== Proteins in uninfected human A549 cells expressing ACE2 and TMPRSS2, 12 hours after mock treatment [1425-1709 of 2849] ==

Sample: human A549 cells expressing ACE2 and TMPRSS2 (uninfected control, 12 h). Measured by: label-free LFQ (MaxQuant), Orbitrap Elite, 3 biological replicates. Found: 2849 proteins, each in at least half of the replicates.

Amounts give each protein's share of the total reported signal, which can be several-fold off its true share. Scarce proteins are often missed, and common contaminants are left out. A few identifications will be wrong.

Superoxide dismutase [Mn], mitochondrial (SOD2) [P04179]: 58 ppm; La-related protein 4 (LARP4) [Q71RC2]: 58 ppm; CDGSH iron-sulfur domain-containing protein 2 (CISD2) [Q8N5K1]: 58 ppm; Protein C-mannosyl-transferase DPY19L1 (DPY19L1) [Q2PZI1]: 58 ppm; Thioredoxin-related transmembrane protein 2 (TMX2) [Q9Y320]: 58 ppm; DNA-directed RNA polymerases I, II, and III subunit RPABC3 (POLR2H) [P52434]: 57 ppm; Rho-related GTP-binding protein RhoG (RHOG) [P84095]: 57 ppm; Procollagen-lysine,2-oxoglutarate 5-dioxygenase 1 (PLOD1) [Q02809]: 57 ppm; GDP-L-fucose synthase (GFUS) [Q13630]: 57 ppm; GDP-fucose protein O-fucosyltransferase 1 (POFUT1) [Q9H488]: 57 ppm; Myosin phosphatase Rho-interacting protein (MPRIP) [Q6WCQ1]: 57 ppm; OCIA domain-containing protein 1 (OCIAD1) [Q9NX40]: 57 ppm; Abl interactor 1 (ABI1) [Q8IZP0]: 57 ppm; Dynamin-like GTPase OPA1, mitochondrial (OPA1) [O60313]: 57 ppm; Polyadenylate-binding protein 2 (PABPN1) [Q86U42]: 57 ppm; Ras-related protein R-Ras (RRAS) [P10301]: 57 ppm.
AP-3 complex subunit mu-1 (AP3M1) [Q9Y2T2]: 57 ppm; Lymphokine-activated killer T-cell-originated protein kinase (PBK) [Q96KB5]: 56 ppm; LRP chaperone MESD (MESD) [Q14696]: 56 ppm; Small ribosomal subunit protein eS21 (RPS21) [P63220]: 56 ppm; Elongator complex protein 1 (ELP1) [O95163]: 56 ppm; Nucleolar complex protein 4 homolog (NOC4L) [Q9BVI4]: 56 ppm; CXXC motif containing zinc binding protein (CZIB) [Q9NWV4]: 56 ppm; Large ribosomal subunit protein eL31 (RPL31) [P62899]: 56 ppm; Uridine-cytidine kinase 2 (UCK2) [Q9BZX2]: 56 ppm; Ras-related protein Rab-1A (RAB1A) [P62820]: 56 ppm; NudC domain-containing protein 1 (NUDCD1) [Q96RS6]: 56 ppm; AP-1 complex subunit beta-1 (AP1B1) [Q10567]: 56 ppm; cAMP-dependent protein kinase type I-alpha regulatory subunit (PRKAR1A) [P10644]: 56 ppm; Treacle protein (TCOF1) [Q13428]: 56 ppm; Actin-related protein 2/3 complex subunit 1B (ARPC1B) [O15143]: 56 ppm; Double-strand break repair protein MRE11 (MRE11) [P49959]: 56 ppm.
Tensin-4 (TNS4) [Q8IZW8]: 56 ppm; MTOR-associated protein MEAK7 (MEAK7) [Q6P9B6]: 56 ppm; COP9 signalosome complex subunit 2 (COPS2) [P61201]: 56 ppm; Spliceosome associated factor 3, U4/U6 recycling protein (SART3) [Q15020]: 56 ppm; Periodic tryptophan protein 1 homolog (PWP1) [Q13610]: 55 ppm; Phospholipase A-2-activating protein (PLAA) [Q9Y263]: 55 ppm; U2 snRNP-associated SURP motif-containing protein (U2SURP) [O15042]: 55 ppm; DNA topoisomerase 2-beta (TOP2B) [Q02880]: 55 ppm; SAFB-like transcription modulator (SLTM) [Q9NWH9]: 55 ppm; Nuclear pore complex protein Nup160 (NUP160) [Q12769]: 55 ppm; Macrophage-capping protein (CAPG) [P40121]: 55 ppm; Nuclear autoantigenic sperm protein (NASP) [P49321]: 55 ppm; YTH domain-containing family protein 3 (YTHDF3) [Q7Z739]: 55 ppm; Chaperone Ric-8A (RIC8A) [Q9NPQ8]: 55 ppm; RNA-binding protein EWS (EWSR1) [Q01844]: 55 ppm; Exosome complex exonuclease RRP44 (DIS3) [Q9Y2L1]: 55 ppm.
Ribosome biogenesis regulatory protein homolog (RRS1) [Q15050]: 55 ppm; Ferritin light chain (FTL) [P02792]: 55 ppm; Mitochondrial adenyl nucleotide antiporter SLC25A24 (SLC25A24) [Q6NUK1]: 55 ppm; Testin (TES) [Q9UGI8]: 55 ppm; Thioredoxin domain-containing protein 12 (TXNDC12) [O95881]: 55 ppm; Ribonucleoprotein PTB-binding 1 (RAVER1) [Q8IY67]: 55 ppm; SPATS2-like protein (SPATS2L) [Q9NUQ6]: 54 ppm; G-rich sequence factor 1 (GRSF1) [Q12849]: 54 ppm; Cation-dependent mannose-6-phosphate receptor (M6PR) [P20645]: 54 ppm; Thymidine kinase, cytosolic (TK1) [P04183]: 54 ppm; Golgi-specific brefeldin A-resistance guanine nucleotide exchange factor 1 (GBF1) [Q92538]: 54 ppm; Probable ATP-dependent RNA helicase DDX46 (DDX46) [Q7L014]: 54 ppm; Histone acetyltransferase type B catalytic subunit (HAT1) [O14929]: 54 ppm; Delta(14)-sterol reductase LBR (LBR) [Q14739]: 54 ppm; UDP-glucose 4-epimerase (GALE) [Q14376]: 54 ppm; Retinol dehydrogenase 11 (RDH11) [Q8TC12]: 54 ppm.
Rap1 GTPase-GDP dissociation stimulator 1 (RAP1GDS1) [P52306]: 54 ppm; E3 ubiquitin-protein ligase HECTD3 (HECTD3) [Q5T447]: 54 ppm; Secretory carrier-associated membrane protein 1 (SCAMP1) [O15126]: 54 ppm; Malectin (MLEC) [Q14165]: 54 ppm; Transducin beta-like protein 3 (TBL3) [Q12788]: 54 ppm; Hydroxysteroid dehydrogenase-like protein 2 (HSDL2) [Q6YN16]: 53 ppm; Leucine-rich repeat flightless-interacting protein 1 (LRRFIP1) [Q32MZ4]: 53 ppm; tRNA (guanine-N(7)-)-methyltransferase (METTL1) [Q9UBP6]: 53 ppm; ATPase family AAA domain-containing protein 3A (ATAD3A) [Q9NVI7]: 53 ppm; Nuclear pore complex protein Nup98-Nup96 (NUP98) [P52948]: 53 ppm; Inactive C-alpha-formylglycine-generating enzyme 2 (SUMF2) [Q8NBJ7]: 53 ppm; MOB kinase activator 1A (MOB1A/MOB1B) [Q9H8S9]: 53 ppm; 5'-nucleotidase domain-containing protein 1 (NT5DC1) [Q5TFE4]: 53 ppm; Elongation factor-like GTPase 1 (EFL1) [Q7Z2Z2]: 53 ppm; Signal peptidase complex catalytic subunit SEC11A (SEC11A) [P67812]: 53 ppm; pre-rRNA 2'-O-ribose RNA methyltransferase FTSJ3 (FTSJ3) [Q8IY81]: 53 ppm.
Golgi apparatus protein 1 (GLG1) [Q92896]: 53 ppm; Mitochondrial import inner membrane translocase subunit Tim23B (TIMM23B/TIMM23) [Q5SRD1]: 53 ppm; Membrane-associated progesterone receptor component 1 (PGRMC1) [O00264]: 53 ppm; Pyrroline-5-carboxylate reductase 1, mitochondrial (PYCR1) [P32322]: 53 ppm; cAMP-regulated phosphoprotein 19 (ARPP19) [P56211]: 53 ppm; Vesicle-trafficking protein SEC22b (SEC22B) [O75396]: 53 ppm; ATP-dependent RNA helicase DHX30 (DHX30) [Q7L2E3]: 53 ppm; Ribosomal RNA processing protein 1 homolog B (RRP1B) [Q14684]: 53 ppm; Calcium homeostasis endoplasmic reticulum protein (CHERP) [Q8IWX8]: 52 ppm; Proteasomal ubiquitin receptor ADRM1 (ADRM1) [Q16186]: 52 ppm; Calcium uniporter protein, mitochondrial (MCU) [Q8NE86]: 52 ppm; Enhancer of rudimentary homolog (ERH) [P84090]: 52 ppm; Contactin-1 (CNTN1) [Q12860]: 52 ppm; Tropomyosin alpha-1 chain (TPM1) [P09493]: 52 ppm; Reticulocalbin-2 (RCN2) [Q14257]: 52 ppm; Coatomer subunit epsilon (COPE) [O14579]: 52 ppm.
Eukaryotic translation initiation factor 4E (EIF4E) [P06730]: 52 ppm; Beta-galactosidase (GLB1) [P16278]: 52 ppm; Drebrin-like protein (DBNL) [Q9UJU6]: 52 ppm; Nucleolar complex protein 2 homolog (NOC2L) [Q9Y3T9]: 52 ppm; Ribonucleases P/MRP protein subunit POP1 (POP1) [Q99575]: 52 ppm; Mini-chromosome maintenance complex-binding protein (MCMBP) [Q9BTE3]: 52 ppm; Sorcin (SRI) [P30626]: 52 ppm; Syndetin (VPS50) [Q96JG6]: 52 ppm, detected in 2 of 3; Acyl-CoA (8-3)-desaturase (FADS1) [O60427]: 52 ppm; Exportin-5 (XPO5) [Q9HAV4]: 52 ppm; Translational activator of cytochrome c oxidase 1 (TACO1) [Q9BSH4]: 52 ppm; MICOS complex subunit MIC19 (CHCHD3) [Q9NX63]: 52 ppm; Rabankyrin-5 (ANKFY1) [Q9P2R3]: 52 ppm; Coiled-coil domain-containing protein 124 (CCDC124) [Q96CT7]: 52 ppm; Pseudouridylate synthase 1 homolog (PUS1) [Q9Y606]: 51 ppm; U3 small nucleolar ribonucleoprotein protein MPP10 (MPHOSPH10) [O00566]: 51 ppm.
THO complex subunit 2 (THOC2) [Q8NI27]: 51 ppm; Pyridoxal-dependent decarboxylase domain-containing protein 1 (PDXDC1) [Q6P996]: 51 ppm; Calmodulin-3 (CALM3/CALM2/CALM1) [P0DP25]: 51 ppm; Unconventional myosin-XVB (MYO15B) [Q96JP2]: 51 ppm; ATP synthase peripheral stalk subunit d, mitochondrial (ATP5PD) [O75947]: 51 ppm; Pre-mRNA-processing factor 40 homolog A (PRPF40A) [O75400]: 51 ppm; CCA tRNA nucleotidyltransferase 1, mitochondrial (TRNT1) [Q96Q11]: 51 ppm; Ribosomal biogenesis protein LAS1L (LAS1L) [Q9Y4W2]: 51 ppm; Gamma-glutamyl hydrolase (GGH) [Q92820]: 51 ppm; Notchless protein homolog 1 (NLE1) [Q9NVX2]: 50 ppm; ADP-dependent glucokinase (ADPGK) [Q9BRR6]: 50 ppm; Synapse-associated protein 1 (SYAP1) [Q96A49]: 50 ppm; SWI/SNF complex subunit SMARCC2 (SMARCC2) [Q8TAQ2]: 50 ppm; Mitochondrial import inner membrane translocase subunit TIM44 (TIMM44) [O43615]: 50 ppm; Serine/arginine repetitive matrix protein 2 (SRRM2) [Q9UQ35]: 50 ppm; Glycogenin-1 (GYG1) [P46976]: 50 ppm.
Sodium/potassium-transporting ATPase subunit beta-1 (ATP1B1) [P05026]: 50 ppm; Rac GTPase-activating protein 1 (RACGAP1) [Q9H0H5]: 50 ppm; Methylosome protein WDR77 (WDR77) [Q9BQA1]: 50 ppm; Ubiquitin-like protein NEDD8 (NEDD8) [Q15843]: 50 ppm; Serine protease 23 (PRSS23) [O95084]: 50 ppm; Integrin alpha-6 (ITGA6) [P23229]: 50 ppm; Long-chain-fatty-acid--CoA ligase 4 (ACSL4) [O60488]: 50 ppm; 5-hydroxymethyl-dUMP N-hydrolase (DNPH1) [O43598]: 50 ppm; Protein phosphatase 1 regulatory subunit 12A (PPP1R12A) [O14974]: 49 ppm; Probable ATP-dependent RNA helicase DHX37 (DHX37) [Q8IY37]: 49 ppm; Serine/threonine-protein phosphatase 5 (PPP5C) [P53041]: 49 ppm; Heterogeneous nuclear ribonucleoprotein H2 (HNRNPH2) [P55795]: 49 ppm; Protein phosphatase 1 regulatory subunit 7 (PPP1R7) [Q15435]: 49 ppm; Ribosome production factor 2 homolog (RPF2) [Q9H7B2]: 49 ppm; Serine/threonine-protein phosphatase PGAM5, mitochondrial (PGAM5) [Q96HS1]: 49 ppm; Exosome complex component RRP4 (EXOSC2) [Q13868]: 49 ppm.
Serine/threonine-protein kinase OSR1 (OXSR1) [O95747]: 49 ppm; Tax1-binding protein 3 (TAX1BP3) [O14907]: 49 ppm, detected in 2 of 3; Pre-mRNA-processing factor 6 (PRPF6) [O94906]: 49 ppm; Peptidyl-prolyl cis-trans isomerase FKBP2 (FKBP2) [P26885]: 49 ppm; Glia maturation factor beta (GMFB) [P60983]: 49 ppm; Protein HEXIM1 (HEXIM1) [O94992]: 49 ppm; RNA helicase aquarius (AQR) [O60306]: 49 ppm; Mitochondrial inner membrane m-AAA protease component AFG3L2 (AFG3L2) [Q9Y4W6]: 49 ppm; Vesicle-associated membrane protein 3 (VAMP3) [Q15836]: 49 ppm; Nucleolar protein 16 (NOP16) [Q9Y3C1]: 49 ppm; PCI domain-containing protein 2 (PCID2) [Q5JVF3]: 49 ppm; Growth factor receptor-bound protein 2 (GRB2) [P62993]: 49 ppm; Alpha-parvin (PARVA) [Q9NVD7]: 49 ppm; Protein enabled homolog (ENAH) [Q8N8S7]: 48 ppm; 2-hydroxyacyl-CoA lyase 2 (ILVBL) [A1L0T0]: 48 ppm; Translation initiation factor eIF2B subunit beta (EIF2B2) [P49770]: 48 ppm.
U6 snRNA-associated Sm-like protein LSm4 (LSM4) [Q9Y4Z0]: 48 ppm; Large ribosomal subunit protein mL37 (MRPL37) [Q9BZE1]: 48 ppm; Serine--tRNA ligase, mitochondrial (SARS2) [Q9NP81]: 48 ppm; Nucleolysin TIAR (TIAL1) [Q01085]: 48 ppm; Protein kinase C alpha type (PRKCA) [P17252]: 48 ppm; NADH dehydrogenase [ubiquinone] flavoprotein 2, mitochondrial (NDUFV2) [P19404]: 48 ppm; Myeloid-associated differentiation marker (MYADM) [Q96S97]: 48 ppm; UMP-CMP kinase (CMPK1) [P30085]: 48 ppm; L-aminoadipate-semialdehyde dehydrogenase-phosphopantetheinyl transferase (AASDHPPT) [Q9NRN7]: 47 ppm; Protein AATF (AATF) [Q9NY61]: 47 ppm; Ras-related protein Rab-21 (RAB21) [Q9UL25]: 47 ppm; Serine/threonine-protein kinase 24 (STK24) [Q9Y6E0]: 47 ppm; Lanosterol synthase (LSS) [P48449]: 47 ppm; Dynein light chain 1, cytoplasmic (DYNLL1) [P63167]: 47 ppm; Scaffold protein ILK (ILK) [Q13418]: 47 ppm; OCIA domain-containing protein 2 (OCIAD2) [Q56VL3]: 47 ppm.
Guanine nucleotide-binding protein G(i) subunit alpha-3 (GNAI3) [P08754]: 47 ppm; Histone H1.2 (H1-2) [P16403]: 47 ppm; S-phase kinase-associated protein 1 (SKP1) [P63208]: 47 ppm; Dynein light chain roadblock-type 1 (DYNLRB1/DYNLRB2) [Q9NP97]: 47 ppm; ATP-dependent DNA/RNA helicase DHX36 (DHX36) [Q9H2U1]: 47 ppm; 60S ribosomal export protein NMD3 (NMD3) [Q96D46]: 47 ppm; RNA-binding protein 12 (RBM12) [Q9NTZ6]: 47 ppm; Cancer-related nucleoside-triphosphatase (NTPCR) [Q9BSD7]: 47 ppm; Acyl-CoA-binding protein (DBI) [P07108]: 47 ppm; Tubulin gamma-1 chain (TUBG1/TUBG2) [P23258]: 47 ppm; Medium-chain specific acyl-CoA dehydrogenase, mitochondrial (ACADM) [P11310]: 47 ppm; Transforming growth factor-beta-induced protein ig-h3 (TGFBI) [Q15582]: 47 ppm; Large ribosomal subunit protein uL15m (MRPL15) [Q9P015]: 46 ppm; Nucleoside diphosphate kinase, mitochondrial (NME4) [O00746]: 46 ppm; Lysosomal alpha-glucosidase (GAA) [P10253]: 46 ppm; Adenosine 5'-monophosphoramidase HINT2 (HINT2) [Q9BX68]: 46 ppm.
Transforming acidic coiled-coil-containing protein 2 (TACC2) [O95359]: 46 ppm; E3 ubiquitin-protein ligase CHIP (STUB1) [Q9UNE7]: 46 ppm; Large ribosomal subunit protein uL13m (MRPL13) [Q9BYD1]: 46 ppm; Ubiquitin-conjugating enzyme E2 T (UBE2T) [Q9NPD8]: 46 ppm; Cullin-3 (CUL3) [Q13618]: 46 ppm; Haloacid dehalogenase-like hydrolase domain-containing 5 (HDHD5) [Q9BXW7]: 46 ppm; Lysosomal acid glucosylceramidase (GBA1) [P04062]: 46 ppm; Small ribosomal subunit protein mS34 (MRPS34) [P82930]: 46 ppm; Cytochrome c oxidase subunit 6B1 (COX6B1) [P14854]: 46 ppm; Coiled-coil domain-containing protein 86 (CCDC86) [Q9H6F5]: 45 ppm; Nuclear pore complex protein Nup88 (NUP88) [Q99567]: 45 ppm; Alanyl-tRNA editing protein Aarsd1 (AARSD1) [Q9BTE6]: 45 ppm; Large ribosomal subunit protein bL19m (MRPL19) [P49406]: 45 ppm; Immunoglobulin-binding protein 1 (IGBP1) [P78318]: 45 ppm; DDRGK domain-containing protein 1 (DDRGK1) [Q96HY6]: 45 ppm; Nucleobindin-1 (NUCB1) [Q02818]: 45 ppm.
Cytochrome c oxidase subunit 7A2, mitochondrial (COX7A2) [P14406]: 45 ppm; Rho guanine nucleotide exchange factor 10 (ARHGEF10) [O15013]: 45 ppm; Nucleoporin p54 (NUP54) [Q7Z3B4]: 45 ppm; Tyrosine-protein kinase CSK (CSK) [P41240]: 44 ppm; Arfaptin-1 (ARFIP1) [P53367]: 44 ppm; Casein kinase I isoform alpha (CSNK1A1/CSNK1A1L) [P48729]: 44 ppm; U4/U6.U5 tri-snRNP-associated protein 1 (SART1) [O43290]: 44 ppm; COP9 signalosome complex subunit 8 (COPS8) [Q99627]: 44 ppm; NEDD8-activating enzyme E1 regulatory subunit (NAE1) [Q13564]: 44 ppm; Acireductone dioxygenase (ADI1) [Q9BV57]: 44 ppm; Regulation of nuclear pre-mRNA domain-containing protein 1B (RPRD1B) [Q9NQG5]: 44 ppm; Lysosome-associated membrane glycoprotein 1 (LAMP1) [P11279]: 44 ppm; RNA-binding protein FXR2 (FXR2) [P51116]: 44 ppm; Rab3 GTPase-activating protein non-catalytic subunit (RAB3GAP2) [Q9H2M9]: 44 ppm; RNA-binding protein with serine-rich domain 1 (RNPS1) [Q15287]: 44 ppm; Dynein light chain Tctex-type 1 (DYNLT1) [P63172]: 44 ppm.
Nucleoporin SEH1 (SEH1L) [Q96EE3]: 44 ppm; Integrin alpha-2 (ITGA2) [P17301]: 44 ppm; Cytochrome b-c1 complex subunit 7 (UQCRB) [P14927]: 44 ppm; Specifically androgen-regulated gene protein (SARG) [Q9BW04]: 43 ppm; Sister chromatid cohesion protein PDS5 homolog A (PDS5A) [Q29RF7]: 43 ppm; Secretory carrier-associated membrane protein 2 (SCAMP2) [O15127]: 43 ppm; DUF3456 domain-containing protein (F8W031): 43 ppm; Bystin (BYSL) [Q13895]: 43 ppm; Acetoacetyl-CoA synthetase (AACS) [Q86V21]: 43 ppm; Inosine-5'-monophosphate dehydrogenase 1 (IMPDH1) [P20839]: 43 ppm, detected in 2 of 3; Ribonuclease P protein subunit p30 (RPP30) [P78346]: 43 ppm; Replication protein A 32 kDa subunit (RPA2) [P15927]: 43 ppm; Elongation factor Ts, mitochondrial (TSFM) [P43897]: 43 ppm; Myeloid-derived growth factor (MYDGF) [Q969H8]: 43 ppm; Sorting nexin-5 (SNX5) [Q9Y5X3]: 43 ppm; Pyrroline-5-carboxylate reductase 3 (PYCR3) [Q53H96]: 43 ppm.
TIP41-like protein (TIPRL) [O75663]: 43 ppm; Dystroglycan 1 (DAG1) [Q14118]: 43 ppm; Vacuole membrane protein 1 (VMP1) [Q96GC9]: 42 ppm; Cell adhesion molecule CEACAM5 (CEACAM5) [P06731]: 42 ppm; Prolyl 4-hydroxylase subunit alpha-1 (P4HA1) [P13674]: 42 ppm; All-trans-retinol 13,14-reductase (RETSAT) [Q6NUM9]: 42 ppm; Transformer-2 protein homolog beta (TRA2B) [P62995]: 42 ppm; DNA-directed RNA polymerase II subunit RPB1 (POLR2A) [P24928]: 42 ppm; COP9 signalosome complex subunit 7a (COPS7A) [Q9UBW8]: 42 ppm; Succinate--CoA ligase [ADP/GDP-forming] subunit alpha, mitochondrial (SUCLG1) [P53597]: 42 ppm; U1 small nuclear ribonucleoprotein 70 kDa (SNRNP70) [P08621]: 42 ppm; Na(+)/H(+) exchange regulatory cofactor NHE-RF1 (NHERF1) [O14745]: 42 ppm; Heterogeneous nuclear ribonucleoprotein L-like (HNRNPLL) [Q8WVV9]: 42 ppm; THUMP domain-containing protein 1 (THUMPD1) [Q9NXG2]: 42 ppm; Probable ATP-dependent RNA helicase DDX47 (DDX47) [Q9H0S4]: 42 ppm; V-type proton ATPase subunit H (ATP6V1H) [Q9UI12]: 41 ppm.
Actin-related protein 2/3 complex subunit 3 (ARPC3) [O15145]: 41 ppm; Membrane-associated progesterone receptor component 2 (PGRMC2) [O15173]: 41 ppm; Long-chain-fatty-acid--CoA ligase 1 (ACSL1) [P33121]: 41 ppm; Dual specificity mitogen-activated protein kinase kinase 1 (MAP2K1) [Q02750]: 41 ppm; Survival of motor neuron-related-splicing factor 30 (SMNDC1) [O75940]: 41 ppm; RNA transcription, translation and transport factor protein (RTRAF) [Q9Y224]: 41 ppm; Protein NipSnap homolog 2 (NIPSNAP2) [O75323]: 41 ppm; Pleiotropic regulator 1 (PLRG1) [O43660]: 40 ppm; D-aminoacyl-tRNA deacylase 1 (DTD1) [Q8TEA8]: 40 ppm; WD repeat-containing protein 3 (WDR3) [Q9UNX4]: 40 ppm; Translocation protein SEC63 homolog (SEC63) [Q9UGP8]: 40 ppm; Transcription factor p65 (RELA) [Q04206]: 40 ppm; Phosphoenolpyruvate carboxykinase [GTP], mitochondrial (PCK2) [Q16822]: 40 ppm; Transmembrane 9 superfamily member 2 (TM9SF2) [Q99805]: 40 ppm; Large ribosomal subunit protein bL17m (MRPL17) [Q9NRX2]: 40 ppm; Nucleoporin Nup37 (NUP37) [Q8NFH4]: 40 ppm.
SR-related and CTD-associated factor 8 (SCAF8) [Q9UPN6]: 40 ppm; Mannosyl-oligosaccharide glucosidase (MOGS) [Q13724]: 40 ppm; WD repeat-containing protein 82 (WDR82) [Q6UXN9]: 40 ppm; Histone-arginine methyltransferase CARM1 (CARM1) [Q86X55]: 40 ppm; NADH dehydrogenase [ubiquinone] 1 beta subcomplex subunit 4 (NDUFB4) [O95168]: 40 ppm; RNA-binding protein 28 (RBM28) [Q9NW13]: 39 ppm; DnaJ homolog subfamily B member 11 (DNAJB11) [Q9UBS4]: 39 ppm; Heat shock 70 kDa protein 14 (HSPA14) [Q0VDF9]: 39 ppm; Probable ATP-dependent RNA helicase DDX23 (DDX23) [Q9BUQ8]: 39 ppm; Cleavage stimulation factor subunit 2 (CSTF2) [P33240]: 39 ppm; Procathepsin L (CTSL) [P07711]: 39 ppm; Cytochrome b-c1 complex subunit Rieske, mitochondrial (UQCRFS1) [P47985]: 39 ppm; FH1/FH2 domain-containing protein 1 (FHOD1) [Q9Y613]: 39 ppm.